Title: Homo sapiens Reticulon-2 (RTN2) [O75298]

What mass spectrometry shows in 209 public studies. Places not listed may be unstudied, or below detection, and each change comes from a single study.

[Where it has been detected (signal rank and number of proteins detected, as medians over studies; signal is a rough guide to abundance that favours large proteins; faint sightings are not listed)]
  skeletal muscle fibers: rank 180 of 2200 (7 studies, 110 to 920)
  skeletal muscle: rank 200 of 2100 (17 studies, middle half 160 to 280)
  type 2 skeletal muscle fibers: rank 220 of 1900 (1 study)
  muscle-tendon tissue: rank 290 of 3000 (1 study)
  soleus muscle: rank 380 of 4700 (2 studies, 160 to 610)
  type 1 skeletal muscle fibers: rank 280 of 1900 (1 study)
  occipital artery: rank 640 of 4200 (1 study)
  blood platelets: rank 820 of 2600 (4 studies, 700 to 1300)
  temporal artery: rank 1100 of 4200 (1 study)
  platelets: rank 1000 of 3300 (6 studies, 580 to 2100)
  anterior lens capsule: rank 1400 of 5500 (1 study)
  interventricular septum: rank 1400 of 5400 (1 study)
  myotubes: rank 1300 of 3700 (2 studies, 830 to 1700)
  cardiac organoids: rank 1600 of 5200 (2 studies, 890 to 2300)
  right ventricle myocardium: rank 1200 of 2600 (1 study)
  anus: rank 1200 of 2600 (1 study)
  hepatic stellate cells: rank 2100 of 6400 (1 study)
  HSMM-C3 cells: rank 1800 of 4100 (1 study)
  RH36 cells: rank 1800 of 4300 (1 study)
  iPSC-derived microglia: rank 2300 of 6500 (3 studies, 2100 to 3100)
  A2780 cells: rank 2300 of 6300 (2 studies, 2100 to 2400)
  pancreatic cancer cells: rank 1800 of 4000 (1 study)
  HEL cells: rank 2200 of 5500 (1 study)
  heart: rank 2000 of 4300 (2 studies, 1100 to 2900)
  heart left ventricle: rank 2700 of 6800 (2 studies, 2600 to 2800)
  left ventricle myocardium: rank 1700 of 2700 (1 study)
  Flp-In T-REx 293 cells: rank 3000 of 8300 (1 study)
  left ventricle: rank 2500 of 5600 (4 studies, 1900 to 3400)
  MCF-7 cells: rank 3000 of 7400 (5 studies, 2300 to 4500)
  myocardium: rank 2700 of 6000 (1 study)
  olfactory mucosa: rank 2100 of 3300 (1 study)
  astrocytes: rank 2700 of 5600 (1 study)
  H460 cells: rank 2900 of 6500 (1 study)
  right atrial appendage: rank 2300 of 3900 (1 study)
  iPSC-derived cardiomyocytes: rank 2900 of 6300 (4 studies, 1800 to 4200)
  BT-20 cells: rank 2900 of 6000 (2 studies, 1800 to 4000)
  THP-1 cells: rank 3000 of 6200 (4 studies, 2000 to 4000)
  RD cells: rank 3400 of 7700 (2 studies, 1900 to 4800)
  placenta barrier model: rank 3200 of 7000 (1 study)
  adrenal gland: rank 3100 of 6300 (1 study)
  lentoid bodies: rank 3700 of 8700 (1 study)
  myoblasts (Homo sapiens with Zika virus): rank 2300 of 3300 (1 study)
  blood: rank 2300 of 3400 (1 study)
  3D bone model: rank 2300 of 3300 (1 study)
  synovial membrane: rank 3300 of 7000 (1 study)
  KCNR cells: rank 3700 of 8700 (1 study)
  astrocytes (Homo sapiens with Severe acute respiratory syndrome coronavirus 2): rank 3000 of 5600 (1 study)
  MAST109 cells: rank 3800 of 8700 (1 study)
  astrocytes (Homo sapiens with Human immunodeficiency virus 1 with Severe acute respiratory syndrome coronavirus 2): rank 3100 of 5600 (1 study)
  peripheral blood mononuclear cells: rank 3300 of 6500 (2 studies, 2900 to 3700)
  embryonic stem cells: rank 3500 of 7200 (1 study)
  AML cells: rank 3100 of 5700 (1 study)
  proximal tubular epithelial cells: rank 3300 of 6400 (1 study)
  Merkel cell carcinoma xenograft tumor (Homo sapiens with Mus musculus): rank 4300 of 11000 (1 study)
  induced hepatocytes: rank 3200 of 5900 (1 study)
  HCC1937 cells: rank 2700 of 4100 (1 study)
  Ramos cells: rank 3400 of 6700 (2 studies, 2800 to 4100)
  dermal fibroblasts: rank 3400 of 6400 (3 studies, 3200 to 3600)
  monocyte-derived mature dendritic cells (Homo sapiens with Human alphaherpesvirus 1): rank 2600 of 3900 (1 study)
  Huh7 xenograft tumor (Homo sapiens with Mus musculus): rank 2800 of 4400 (1 study)
  K562 cells: rank 3700 of 7300 (6 studies, 2500 to 5300)
  valve interstitial cells: rank 3800 of 7600 (1 study)
  bile duct: rank 3000 of 4600 (1 study)
  left atrium: rank 3200 of 5300 (1 study)
  MM1 cells: rank 3400 of 5900 (1 study)
  Kasumi-1 cells: rank 3000 of 4500 (1 study)
  OV231 cells: rank 3800 of 7200 (1 study)
  synovial fibroblasts: rank 3500 of 6000 (1 study)
  THP-1 macrophages: rank 3400 of 5500 (2 studies, 3300 to 3500)
  OV81.2 cells: rank 3900 of 7200 (1 study)
  trophectoderm-like cells: rank 4300 of 8600 (1 study)
  iPSC-derived cardiac cells: rank 3800 of 6800 (1 study)
  pelvis bone marrow: rank 3500 of 5500 (1 study)
  thoracic aorta: rank 4000 of 6800 (1 study)
  T47D cells: rank 3700 of 5900 (3 studies, 3100 to 4100)
  SK-BR-3 cells: rank 3600 of 5600 (1 study)
  KURAMOCHI cells: rank 3400 of 5100 (1 study)
  induced neurons: rank 4000 of 6800 (2 studies, 3900 to 4100)
  right atrium: rank 3600 of 5300 (1 study)
  MV4-11 cells: rank 4500 of 8400 (2 studies, 3500 to 5500)
  HMy2.C1R cells: rank 4400 of 7700 (1 study)
  Huh7 cells (Homo sapiens with SARS coronavirus): rank 4000 of 6500 (1 study)
  dermal microvascular endothelial cells: rank 4000 of 6500 (1 study)
  liver sinusoidal endothelial cells: rank 4100 of 6800 (1 study)
  Mast97 cells: rank 4700 of 8700 (1 study)
  HFFF-TERT fibroblasts (Homo sapiens with Human betaherpesvirus 5): rank 4000 of 6200 (1 study)
  pancreatic tumor: rank 4400 of 7600 (1 study)
  HEK293T cells: rank 4600 of 8200 (2 studies, 3500 to 5700)
  cultured adipocytes: rank 3900 of 6000 (1 study)
  Huh7 cells: rank 4300 of 7000 (2 studies, 3800 to 4800)
  liver: rank 3900 of 5800 (2 studies, 3100 to 4700)
  NCI-H2030 cells: rank 4600 of 7900 (1 study)
  HAP1 cells: rank 4700 of 8200 (2 studies, 4500 to 4900)
  SaOS-2 cells: rank 4400 of 7000 (1 study)
  peripheral blood leukemia cells: rank 4000 of 5800 (1 study)
  lung: rank 4800 of 8300 (2 studies, 2800 to 6800)
  midbrain organoids: rank 4200 of 6300 (1 study)
  iPSC-derived macrophages: rank 4500 of 7200 (2 studies, 3200 to 5800)
  osteoblasts: rank 4500 of 7100 (1 study)
  HCT116 cells: rank 4500 of 7200 (2 studies, 3700 to 5300)
  OVCAR-3 cells: rank 4600 of 7300 (1 study)
  microglia: rank 4600 of 7200 (1 study)
  breast tumor: rank 4400 of 6700 (1 study)
  Huh7 cells (Homo sapiens with Severe acute respiratory syndrome coronavirus 2): rank 4800 of 7600 (1 study)
  kidney tubulointerstitium: rank 4600 of 6800 (1 study)
  induced pluripotent stem cells: rank 5000 of 7900 (3 studies, 4900 to 5400)
  NB1 cells: rank 4600 of 6700 (1 study)
  293T cells: rank 4900 of 7600 (1 study)
  IMR-90 cells: rank 4900 of 7500 (1 study)
  fibroblasts: rank 4700 of 6800 (1 study)
  HEK293 cells: rank 5300 of 8300 (4 studies, 3300 to 5900)
  skin fibroblasts: rank 5000 of 7300 (2 studies, 4000 to 6000)
  293T cells (Homo sapiens with Severe acute respiratory syndrome coronavirus 2): rank 5100 of 7600 (1 study)
  melanoma: rank 5000 of 7300 (1 study)
  iPSC-derived neurons: rank 5500 of 8200 (2 studies, 5400 to 5500)
  leukemic stem/progenitor cells: rank 5500 of 7800 (1 study)
  head and neck squamous cell carcinoma tumor: rank 6000 of 9200 (1 study)
  PC-3 cells: rank 6200 of 9000 (1 study)
  embryoid bodies: rank 6200 of 8900 (1 study)

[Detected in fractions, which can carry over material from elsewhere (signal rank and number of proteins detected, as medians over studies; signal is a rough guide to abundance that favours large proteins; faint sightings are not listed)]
  skeletal muscle, mitochondria-enriched fraction: rank 290 of 1100 (1 study)
  blood plasma, extracellular vesicles: rank 570 of 2700 (2 studies, 530 to 610)
  myoblasts, membranes: rank 810 of 3000 (1 study)
  HEK293T cells, REEP5-positive ER membrane vesicles: rank 920 of 3700 (1 study)
  rhabdomyosarcoma cells, membranes: rank 1100 of 4500 (1 study)

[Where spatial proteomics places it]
  endoplasmic reticulum: THP-1 cells, iNeurons
  endoplasmic reticulum/sarcoplasmic reticulum: iPSC-CMs

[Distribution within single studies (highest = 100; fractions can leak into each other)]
  soft tissue cancer cell lines 100, breast cancer cell lines 84, ovary cancer cell lines 74, liver cancer cell lines 73, down to upper aerodigestive tract cancer cell lines 17
  RPMI-7951 cells 100, SH-4 cells 55, A375 cells 33, SK-MEL-1 cells 14, down to SK-MEL-3 cells 1
  KOPN-8 cells 100, COG-LL-402h cells 90, TANOUE cells 77, LC4-1 cells 72, down to Jurkat cells 16
  stromal vascular fraction 100, adipocytes 26
  A2780 cells 100, KURAMOCHI cells 43, IGROV1 cells 16
  fractions of HEK293T cells: REEP5-positive ER membrane vesicles 100, microsomes 21, whole 14
  fractions of HEK293T cells: SEC61b-positive ER membrane vesicles 100, microsomes 38, whole 29

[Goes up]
  human A549 cells | influenza A virus infection (18 h) vs mock | 1.5-fold (n=3)
  human ASC/TERT1 adipose-derived mesenchymal stem cells carrying an empty vector | osteogenic induction for 14 days vs growth medium (day 0), mock control cells | 2.5-fold (n=3)
  brain microvessels isolated from post-mortem human cortex | development group (neonates and infants) vs children and adults | 3.9-fold (n=10)
  CT5-3hTERT cancer-associated fibroblast spheroids | omipalisib vs DMSO | 1.7-fold (n=3)
  embryoid bodies differentiated from human H9 embryonic stem cells vs human H9 embryonic stem cells | embryoid body differentiation vs undifferentiated stem cells | 1.4-fold (n=3)
  embryoid bodies differentiated from human HS980 embryonic stem cells vs human HS980 embryonic stem cells | embryoid body differentiation vs undifferentiated stem cells | 2.5-fold (n=3)
  human HEK293 cells | ATP5F1B knockout vs wild type | quantified only in ATP5F1B KO (n=3)
  human HEK293 wild-type cells | hypoxia (1% O2, 1 week) vs normoxia (21% O2) | 2.6-fold (n=3)
  human HEK293T cells | chronic heat stress 39 °C for 4 days vs 37 °C, wild type | 1.8-fold (n=3)
  human HEK293T cells | MARCHF6 knockout vs non-targeting control | 1.5-fold (n=3)
  CD34-positive hematopoietic stem cells from mobilized peripheral blood of healthy donors, expanded in vitro | 14 days on 2D polystyrene vs day 0 | 2.8-fold (n=4)
  CD34-positive hematopoietic stem cells from mobilized peripheral blood of healthy donors, expanded in vitro | 14 days on 3D PDMS scaffolds vs day 0 | 3.1-fold (n=4)
  human embryonic stem cell-derived skeletal muscle myotubes (GENEA016 line) differentiated in culture | testosterone, follistatin and myokine cocktail combined vs untreated | 1.9-fold (n=3)
  human embryonic stem cell-derived skeletal muscle myotubes (GENEA016 line) differentiated in culture | follistatin vs untreated | 1.9-fold (n=3)
  human HL-60 clone 15 cells | sodium butyrate plus IL-5 (5 days) vs undifferentiated | quantified only in Butyrate + IL-5 (n=4)
  human Huh7 cells | 10 µM DUBTAC A1 (48 h) vs DMSO | 1.7-fold (n=3)
  human H9 embryonic stem cell-derived induced neurons at day 20 of differentiation | ATG12 knockout vs wild type | 1.4-fold (n=4)
  human iPSC-derived cells carrying doxycycline-inducible NGN2, cultured feeder-free | day 7 of neuronal induction vs undifferentiated iPSCs | 2.5-fold (n=3)
  human iPSC-derived cells carrying doxycycline-inducible NGN2, cultured feeder-free | day 14 of neuronal induction vs undifferentiated iPSCs | 2.2-fold (n=3)
  human iPSC-derived endothelial cells vs human induced pluripotent stem cells | iPSC-derived endothelial cells (day 21) vs undifferentiated iPSCs | 5.7-fold (n=3)
  human induced pluripotent stem cells differentiated into keratinocytes in culture | day 17 of differentiation vs day 0 | 4.5-fold (n=5)
  human KOLF2.1J iPSCs differentiated into neurons in culture | day 3 of neuronal differentiation vs undifferentiated iPSCs | 2.9-fold (n=5)
  human KOLF2.1J iPSCs differentiated into neurons in culture | day 7 of neuronal differentiation vs undifferentiated iPSCs | 3.8-fold (n=5)
  human KOLF2.1J iPSCs differentiated into neurons in culture | day 21 of neuronal differentiation vs undifferentiated iPSCs | 1.8-fold (n=5)
  immortalized human KM155C25 skeletal muscle satellite cells | differentiation day 1 (24 h) vs proliferating myoblasts (day -1) | 1.4-fold (n=3)
  immortalized human KM155C25 skeletal muscle satellite cells | differentiation day 2 (48 h) vs proliferating myoblasts (day -1) | 1.6-fold (n=3)
  immortalized human KM155C25 skeletal muscle satellite cells | differentiation day 3 (72 h) vs proliferating myoblasts (day -1) | 1.6-fold (n=3)
  immortalized human KM155C25 skeletal muscle satellite cells | differentiation day 4 (96 h) vs proliferating myoblasts (day -1) | 2.1-fold (n=3)
  human MCF7 breast cancer cells | STARD7 shRNA knockdown vs control shRNA | 2-fold (n=3)
  human MDA-MB-231 breast cancer cells | WEHI-092 (10 µM, 24 h) vs DMSO | 1.6-fold (n=4)
  human MO3.13 oligodendroglial cell line | PMA (96 h) vs untreated | 1.7-fold (n=3)
  extracellular vesicles secreted by human MOLM-14 acute myeloid leukemia cells | 100 nM crenolanib vs DMSO control | 1.5-fold (n=3)
  extracellular vesicles secreted by human MOLM-14 acute myeloid leukemia cells | 10 nM crenolanib plus 50 nM HPI-1 vs DMSO control | 1.7-fold (n=3)
  primary human myotubes differentiated in culture from skeletal muscle myoblasts in serum-free medium | IGF1 supplementation vs none, day 5 of differentiation | 1.9-fold (n=4)
  primary human myotubes differentiated in culture from skeletal muscle myoblasts in serum-free medium | IGF1 supplementation vs none, day 9 of differentiation | 1.5-fold (n=4)
  primary human myotubes differentiated in culture from skeletal muscle myoblasts in serum-free medium | IGF1 supplementation vs none, day 10 of differentiation | 1.7-fold (n=4)
  primary human myotubes differentiated in culture from skeletal muscle myoblasts in serum-free medium | day 10 vs day 1 of differentiation, without IGF1 | 1.6-fold (n=4)
  primary human myotubes differentiated in culture from skeletal muscle myoblasts in serum-free medium | day 10 vs day 1 of differentiation, with IGF1 | 5.2-fold (n=4)
  human OMM2.5 uveal melanoma cells expressing Cas9 with a doxycycline-inducible CDS2 sgRNA | doxycycline-induced CDS2 knockout vs DMSO vehicle | 1.4-fold (n=3)
  human SU-DHL-6 diffuse large B cell lymphoma cells | EZH2 inhibitor vs DMSO | 1.9-fold (n=4)
  human SU-DHL-6 diffuse large B cell lymphoma cells | DOT1L inhibitor plus EZH2 inhibitor vs DMSO | 2-fold (n=4)
  human SW1222 colorectal cancer cells | hypoxia vs normoxia, both at pH 6.4 | 2.3-fold (n=3)
  human SW1222 colorectal cancer cells | acidic pH 6.4 vs pH 7.4, both in hypoxia | 1.8-fold (n=3)
  human naive pluripotent stem cells differentiated in 2D culture toward trophectoderm | 2% DMSO vs N2B27 medium without DMSO | 2.5-fold
  tissue-engineered human veins | reconditioning with whole blood vs decellularized | 1.8-fold (n=15)
  human WaGa Merkel cell carcinoma cells | TA shRNA knockdown vs no knockdown, both with doxycycline for 9 days | 3.3-fold (n=3)

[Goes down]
  primary human brain astrocytes cultured from healthy cortical tissue | HIV-1 and SARS-CoV-2 co-infection vs mock | 1.3-fold (n=3)
  adipocytes differentiated in culture from stromal vascular fraction cells of human subcutaneous adipose tissue | rosiglitazone vs solvent control | 2-fold (n=7)
  human HCT-116 colon cancer cells | CB039 (24 h) vs DMSO | 1.9-fold (n=4)
  human induced pluripotent stem cells 201B7 vs human dermal fibroblasts HDF1388 in culture | iPSC 201B7 vs parental dermal fibroblasts | 2.3-fold (n=3)
  human JMSU1 bladder cancer cells | erdafitinib-resistant vs parental | 2.3-fold (n=3)
  membrane proteins from human lung adenocarcinoma cell lines | CL1-5 cell line vs CL1-0 cell line | 20-fold (n=3)
  human MDA-MB-231 breast cancer cells | palbociclib (7 days) vs DMSO, in serum-containing medium | 1.3-fold (n=2)
  human MDA-MB-231 breast cancer cells | palbociclib (7 days) vs DMSO, serum-free medium for the last 24 h | 1.6-fold (n=3)
  right ventricular myocardium of human hearts | HFrEF with right ventricular dysfunction vs non-failing donor hearts | 1.9-fold (n=10)
  in vitro differentiated human SGBS adipocytes | rosiglitazone vs DMSO (8 days) | 2.4-fold (n=3)
  in vitro differentiated human SGBS adipocytes | 10 µM TBBPS vs DMSO (8 days) | 2-fold (n=4)
  in vitro differentiated human SGBS adipocytes | 10 µM TCBPS vs DMSO (8 days) | 1.8-fold (n=4)
  human U-2 OS osteosarcoma cells | 32 °C vs 37 °C in CPSF6 knockdown cells | 1.7-fold (n=4)
  human umbilical vein endothelial cells (HUVEC) cultured under flow or static conditions | laminar shear stress vs static | 1.8-fold (n=4)

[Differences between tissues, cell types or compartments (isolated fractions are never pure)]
  Homo sapiens | primary adipocytes vs stromal vascular fraction | 3.9-fold lower (n=7)
  human HEK293T cells expressing cleavable epitope-tagged REEP5 | microsomes vs cell lysate | 1.4-fold higher (n=3)